LOC100284598 (Malic enzyme) in Zea mays [B6TVG1]

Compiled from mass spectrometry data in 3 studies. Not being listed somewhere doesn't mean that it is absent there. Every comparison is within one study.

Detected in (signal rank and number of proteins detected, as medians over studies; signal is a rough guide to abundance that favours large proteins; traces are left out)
- root — rank 1200 of 3700 (2 studies, 760 to 1700)

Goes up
- leaves of popcorn inbred line L80 (low nitrogen use efficiency) at V6 stage; low nitrogen (10% N) vs high nitrogen (100% N): 1.7x (n=3)

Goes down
- roots of greenhouse-grown maize plants inoculated with Andropogon virginicus soil rhizobiota; live vs autoclaved Andropogon inoculum, both under ambient moisture: 1.7x (n=3)